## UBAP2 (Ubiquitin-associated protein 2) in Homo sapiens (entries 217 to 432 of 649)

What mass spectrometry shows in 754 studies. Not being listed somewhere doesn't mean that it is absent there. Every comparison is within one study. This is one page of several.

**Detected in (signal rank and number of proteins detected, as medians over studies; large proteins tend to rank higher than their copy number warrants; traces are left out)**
• HGEK-16 gingival keratinocytes (Homo sapiens with Aggregatibacter aphrophilus)  no. 1800 of 3300 (1 study)
• SUM159PT cells  no. 2400 of 6000 (4 studies, 1400 to 4000)
• neural stem cells  no. 2900 of 8400 (2 studies, 2600 to 3100)
• keratinocytes  no. 2000 of 4300 (3 studies, 1700 to 3100)
• UT-7 cells  no. 2400 of 5900 (1 study)
• PLB-985 cells  no. 2400 of 5900 (1 study)
• hepatic progenitor cells  no. 1800 of 3400 (1 study)
• NUGC cells  no. 1500 of 2200 (1 study)
• Caki-1 cells  no. 1700 of 2800 (2 studies, 1500 to 1800)
• 2102Ep cells  no. 1800 of 3200 (1 study)
• T cells  no. 2000 of 4200 (4 studies, 1900 to 3100)
• bronchial epithelial cells (Homo sapiens with Severe acute respiratory syndrome-related coronavirus)  no. 2300 of 5400 (1 study)
• Huh7 cells (Homo sapiens with Severe acute respiratory syndrome coronavirus 2)  no. 2400 of 5900 (2 studies, 1900 to 3000)
• THP-1 cells (Homo sapiens with Semliki Forest virus)  no. 2200 of 4900 (1 study)
• OV231 cells  no. 2700 of 7200 (1 study)
• neuroblastoma cells  no. 2000 of 3800 (1 study)
• prostate tumor orthograft (Homo sapiens with Mus musculus)  no. 1800 of 3000 (1 study)
• 293T cells  no. 2800 of 7600 (1 study)
• glioma stem cells  no. 2700 of 7000 (3 studies, 2100 to 3300)
• SK-OV-3 cells  no. 2100 of 4400 (4 studies, 250 to 2600)
• kidney endothelial cells  no. 3000 of 8500 (1 study)
• Mono-Mac-6 cells  no. 2500 of 6000 (1 study)
• iPSC-derived neuronal cells  no. 2800 of 7600 (1 study)
• iPSC-derived midbrain progenitor cells  no. 2700 of 6700 (1 study)
• U937 cells  no. 2400 of 5400 (6 studies, 2100 to 2600)
• 293T cells (Homo sapiens with Severe acute respiratory syndrome coronavirus 2)  no. 2800 of 7600 (1 study)
• liver endothelial cells  no. 3000 of 8400 (1 study)
• JeKo-1 cells  no. 2400 of 5500 (1 study)
• VCaP cells  no. 2600 of 6300 (2 studies, 2100 to 3100)
• UM-UC-3 cells  no. 2100 of 4100 (2 studies, 1900 to 2300)
• tumor  no. 2600 of 6200 (1 study)
• C-28/I2 cells  no. 2000 of 3800 (1 study)
• Ewing sarcoma cells  no. 2800 of 7300 (1 study)
• blood outgrowth endothelial cells  no. 3000 of 8300 (1 study)
• Hs 578T cells  no. 2400 of 5500 (1 study)
• T-REx-293 cells  no. 2800 of 7100 (2 studies, 2500 to 3000)
• JSQ-3 cells  no. 1900 of 3300 (1 study)
• lung endothelial cells  no. 3000 of 8500 (1 study)
• LNCaP cells  no. 2600 of 6300 (4 studies, 2200 to 4400)
• SKM-1 cells  no. 2600 of 6000 (1 study)
• HEK293 cells  no. 2700 of 6600 (39 studies, middle half 2100 to 3200)
• aortic endothelial cells  no. 3100 of 8600 (1 study)
• colorectal adenoma  no. 2400 of 5200 (2 studies, 1800 to 3000)
• HPNE cells  no. 2400 of 4900 (1 study)
• cancer-associated fibroblasts  no. 2700 of 6400 (1 study)
• WPMY-1 cells  no. 1900 of 3100 (1 study)
• SNU-423 cells  no. 2700 of 6600 (1 study)
• HMEC-1 cells  no. 1900 of 3300 (1 study)
• SCC61 cells  no. 1900 of 3300 (1 study)
• dermal lymphatic endothelial cells  no. 2300 of 4600 (1 study)
• umbilical vein endothelial cells  no. 2600 of 5900 (3 studies, 2000 to 3000)
• EOL-1 cells  no. 2600 of 5900 (1 study)
• esophagus  no. 2300 of 4700 (2 studies, 1800 to 2800)
• T-ALL cells  no. 2900 of 7500 (1 study)
• SK-N-BE(2)-C cells  no. 2300 of 4700 (1 study)
• KG-1a cells  no. 2600 of 6000 (1 study)
• granulosa cells  no. 2500 of 5200 (2 studies, 2200 to 2700)
• LM3 cells  no. 2500 of 5300 (1 study)
• Huh7 xenograft tumor (Homo sapiens with Mus musculus)  no. 2300 of 4400 (1 study)
• MV4-11 cells  no. 2800 of 6700 (5 studies, 1400 to 4100)
• NLF cells  no. 2000 of 3600 (1 study)
• fibroblasts (Homo sapiens with human cytomegalovirus)  no. 2800 of 6600 (1 study)
• Calu-3 cells  no. 3000 of 7400 (2 studies, 2800 to 3100)
• ME-1 cells  no. 2600 of 5800 (1 study)
• fibroblasts (Homo sapiens with Human betaherpesvirus 5)  no. 2900 of 6900 (1 study)
• SK-N-BE(2) cells (Homo sapiens with Human alphaherpesvirus 3)  no. 2600 of 5600 (1 study)
• colon organoids  no. 3000 of 7500 (1 study)
• A549 cells (Homo sapiens with Influenza A virus)  no. 2900 of 7100 (4 studies, 2100 to 3700)
• LP-1 cells  no. 3100 of 8100 (1 study)
• SIG-M5 cells  no. 2700 of 5800 (1 study)
• KYSE-270 cells  no. 3200 of 8300 (1 study)
• BLM cells  no. 3100 of 7700 (1 study)
• RPTEC/TERT1 cells  no. 2200 of 4000 (1 study)
• epidermis of skin equivalent  no. 2100 of 3700 (1 study)
• A375 cells  no. 2700 of 6100 (11 studies, middle half 1900 to 3200)
• MM6 cells  no. 2700 of 5900 (1 study)
• U251 cells  no. 2900 of 6600 (2 studies, 2500 to 3300)
• podocytes  no. 1900 of 2900 (1 study)
• SW48 cells  no. 2100 of 3400 (1 study)
• iPS cells  no. 2300 of 4300 (3 studies, 2300 to 3100)
• ML-2 cells  no. 2700 of 5800 (1 study)
• coronary artery endothelial cells  no. 2500 of 4800 (2 studies, 2200 to 2700)
• ECRF24 cells  no. 2000 of 3300 (1 study)
• glioblastoma cells  no. 3000 of 7200 (3 studies, 2500 to 3800)
• HepG2 cells  no. 3000 of 7000 (16 studies, middle half 2300 to 3400)
• Hep3B2.1-7 cells  no. 2900 of 6600 (1 study)
• endothelial colony forming cells  no. 3300 of 8300 (1 study)
• NCI-H1975 cells  no. 3200 of 7900 (1 study)
• OCI cells  no. 1900 of 2900 (1 study)
• fibroblasts (Homo sapiens with Murine respirovirus)  no. 3100 of 7300 (1 study)
• SU.86.86 cells  no. 3200 of 7900 (1 study)
• 143B cells  no. 2400 of 4500 (1 study)
• MDA-MB-468 cells  no. 3000 of 6700 (3 studies, 2400 to 3100)
• A375R cells  no. 2700 of 5600 (1 study)
• MOLM-13 cells  no. 2800 of 5800 (3 studies, 2400 to 3800)
• KM12C cells  no. 3000 of 6800 (1 study)
• lentoid bodies  no. 3400 of 8700 (1 study)
• OPM-2 cells  no. 3300 of 8100 (1 study)
• MFM223 and MDA-MB-231 cells  no. 3100 of 6900 (1 study)
• KM12SM cells  no. 3000 of 6700 (1 study)
• H4 neuroglioma cells  no. 2200 of 3500 (1 study)
• Caco-2 cells  no. 2700 of 5200 (5 studies, 1900 to 3200)
• QBI-293 cells  no. 3100 of 7000 (1 study)
• HGEK-16 gingival keratinocytes (Homo sapiens with Aggregatibacter actinomycetemcomitans)  no. 2100 of 3300 (1 study)
• organotypic epidermis  no. 3100 of 6700 (1 study)
• activated CD4+ T cells  no. 2200 of 3400 (1 study)
• jejunal enteroids  no. 3100 of 6700 (1 study)
• fibroblasts  no. 3200 of 7000 (4 studies, 2600 to 5100)
• OCI-AML3 cells  no. 2700 of 5200 (2 studies, 2500 to 2900)
• CD34+ hematopoietic stem/progenitor cells  no. 3200 of 7000 (1 study)
• DLD-1 cells  no. 2300 of 3800 (9 studies, middle half 1700 to 2700)
• HPAF-II cells  no. 2700 of 4900 (1 study)
• testis  no. 2900 of 5700 (1 study)
• SK-MEL-147 cells  no. 3400 of 8000 (1 study)
• HUVEC  no. 3100 of 6500 (5 studies, 2200 to 3800)
• brain microvascular endothelial cells  no. 3100 of 6500 (2 studies, 2500 to 3700)
• microglia  no. 3200 of 7200 (1 study)
• DKFZ-BT40 cells  no. 2900 of 5600 (1 study)
• pancreatic cancer cells  no. 3200 of 7000 (2 studies, 3200 to 3300)
• MEG-01 cells  no. 3300 of 7300 (2 studies, 2600 to 4000)
• AML cells  no. 2900 of 5700 (3 studies, 2800 to 3000)
• endothelial cells  no. 2500 of 4300 (1 study)
• DAOY cells  no. 3000 of 5900 (2 studies, 2600 to 3300)
• breast  no. 2900 of 5900 (1 study)
• kidney organoids  no. 2300 of 3500 (1 study)
• THP-1 macrophages  no. 2800 of 5200 (4 studies, 2300 to 2900)
• cardiac endothelial cells  no. 3500 of 8400 (1 study)
• AMO-1 cells  no. 2800 of 5300 (1 study)
• HEK293A cells  no. 2600 of 4400 (1 study)
• MNT-1 cells  no. 2900 of 5800 (2 studies, 2100 to 3800)
• ARPE-19 cells  no. 3500 of 8300 (1 study)
• CD4+ T cells  no. 3400 of 7700 (2 studies, 2400 to 4400)
• RPE1 cells  no. 2800 of 5100 (2 studies, 2300 to 3300)
• iPSC-derived neurons  no. 3400 of 7400 (4 studies, 1600 to 5600)
• MCF-7 cells  no. 3300 of 7000 (14 studies, middle half 2700 to 3900)
• A431 cells  no. 3500 of 8000 (2 studies, 3200 to 3800)
• MUTZ-3 cells  no. 2500 of 4200 (1 study)
• pericytes (Homo sapiens with Severe acute respiratory syndrome coronavirus 2)  no. 3200 of 6500 (1 study)
• skin organoid epidermis  no. 3400 of 7100 (1 study)
• skeletal muscle  no. 2500 of 3900 (4 studies, 1300 to 3200)
• ES-2 cells  no. 2800 of 4800 (1 study)
• GAMG cells  no. 3400 of 7000 (2 studies, 3100 to 3600)
• low-grade serous ovarian carcinoma cell lines  no. 3000 of 5500 (1 study)
• HEL92.1.7 cells  no. 3100 of 5800 (1 study)
• HFFF-TERT fibroblasts (Homo sapiens with human cytomegalovirus)  no. 3500 of 7300 (1 study)
• cerebral organoids  no. 3200 of 6100 (3 studies, 2500 to 3800)
• skin fibroblasts  no. 2700 of 4300 (4 studies, 1500 to 4500)
• dermal fibroblasts  no. 3200 of 6100 (4 studies, 2000 to 5200)
• NBL-S cells  no. 2600 of 3900 (1 study)
• HFF-1 cells (Homo sapiens with Human betaherpesvirus 5)  no. 2900 of 5100 (1 study)
• AGS cells  no. 3000 of 5300 (3 studies, 2000 to 3600)
• pericytes (Homo sapiens with Human immunodeficiency virus 1 with Severe acute respiratory syndrome coronavirus 2)  no. 3300 of 6500 (1 study)
• PC-3 cells  no. 3400 of 6900 (7 studies, 1300 to 4800)
• bone marrow plasma cells  no. 2700 of 4400 (2 studies, 1900 to 3500)
• MD55A3 cells  no. 3600 of 7700 (1 study)
• SH-SY5Y cells  no. 3700 of 8000 (10 studies, middle half 3000 to 4500)
• SET-2 cells  no. 3200 of 5900 (1 study)
• bladder cancer cell lines  no. 2900 of 4900 (1 study)
• HFF-1 cells  no. 3600 of 7200 (2 studies, 2800 to 4300)
• Mast97 cells  no. 4000 of 8700 (1 study)
• MDA-MB-231-LM2 cells  no. 3200 of 5600 (1 study)
• cardiac organoids  no. 3500 of 6600 (1 study)
• induced neurons  no. 3800 of 7800 (2 studies, 3500 to 4100)
• HK-2 cells (Homo sapiens with Severe acute respiratory syndrome coronavirus 2)  no. 2800 of 4300 (1 study)
• WaGa cells (Homo sapiens with Merkel cell polyomavirus)  no. 2800 of 4200 (1 study)
• BT40 cells  no. 2900 of 4600 (1 study)
• cultured cancer cells  no. 3900 of 8300 (1 study)
• HFFF2 cells  no. 3500 of 6700 (1 study)
• NB1 cells  no. 3900 of 8300 (2 studies, 3600 to 4200)
• LPS141 cells  no. 3500 of 6600 (1 study)
• iPSC-derived endothelial cells  no. 3600 of 6700 (1 study)
• iPSC-derived microglia  no. 3500 of 6500 (1 study)
• osteoblasts  no. 3700 of 7100 (1 study)
• LX-2 cells  no. 3700 of 7300 (2 studies, 3100 to 4300)
• HFFF-TERT fibroblasts (Homo sapiens with Vaccinia virus)  no. 3600 of 6900 (2 studies, 3500 to 3800)
• HCCLM3 cells  no. 3300 of 5800 (1 study)
• NIH:OVCAR-3 cells  no. 3100 of 4900 (1 study)
• JHOC-5 cells  no. 3600 of 6900 (2 studies, 3100 to 4100)
• Huh7 cells (Homo sapiens with SARS coronavirus)  no. 3500 of 6500 (1 study)
• hESC-derived organoids  no. 3700 of 7200 (1 study)
• T47D cells  no. 3100 of 4800 (5 studies, 1500 to 3500)
• Ewing sarcoma xenograft tumors (Homo sapiens with Mus musculus)  no. 3300 of 5600 (1 study)
• OE33 cells  no. 3300 of 5500 (1 study)
• HFFF-TERT fibroblasts  no. 3700 of 6900 (2 studies, 3600 to 3800)
• NCI-H2030 cells  no. 3400 of 5600 (2 studies, 2900 to 3800)
• PNT1A cells  no. 3300 of 5300 (1 study)
• Ishikawa cells  no. 3700 of 6800 (1 study)
• DKFZ-BT66 cells  no. 3400 of 5700 (1 study)
• MCF10A cells  no. 3900 of 7300 (4 studies, 1900 to 4200)
• iPSC-derived myoblasts  no. 3500 of 5700 (1 study)
• medulloblastoma  no. 3900 of 7200 (1 study)
• SW1463 cells  no. 4300 of 8600 (1 study)
• pancreatic neuroendocrine neoplasm  no. 3900 of 7000 (1 study)
• HLE-B3 cells  no. 3200 of 4600 (1 study)
• PSN1 cells  no. 4400 of 8900 (1 study)
• IGROV1 cells  no. 3400 of 5200 (1 study)
• iPSC-derived astrocytes  no. 3900 of 6900 (2 studies, 3700 to 4000)
• breast tumor  no. 3200 of 4600 (1 study)
• NCI-H660 cells  no. 4600 of 9500 (1 study)
• articular chondrocytes  no. 4000 of 7200 (1 study)
• NCI-H292 cells  no. 3700 of 6000 (1 study)
• BT-474 cells  no. 4300 of 8000 (2 studies, 4200 to 4300)
• colorectal tumor  no. 4800 of 10000 (1 study)
• RCC4 cells  no. 3800 of 6300 (1 study)
• Merkel cell carcinoma xenograft tumor (Homo sapiens with Mus musculus)  no. 5000 of 11000 (1 study)
• mobilized peripheral blood CD34+ cells  no. 4400 of 8300 (1 study)
• pericytes  no. 3900 of 6500 (1 study)
• MAST109 cells  no. 4500 of 8700 (1 study)
• OECM-1 cells  no. 4000 of 6700 (1 study)
• kidney tubular epithelial cells  no. 4700 of 9200 (1 study)
• leukemic stem/progenitor cells  no. 4400 of 7800 (1 study)
• lung  no. 4600 of 8800 (3 studies, 3300 to 6100)
• iPSC-derived astrocytes (Homo sapiens with JC polyomavirus)  no. 4300 of 7600 (1 study)
• ovarian tumor  no. 4300 of 7300 (3 studies, 3700 to 5200)
• iPSC-derived neural cells  no. 4600 of 8300 (1 study)
• aortic smooth muscle cells  no. 3700 of 5300 (1 study)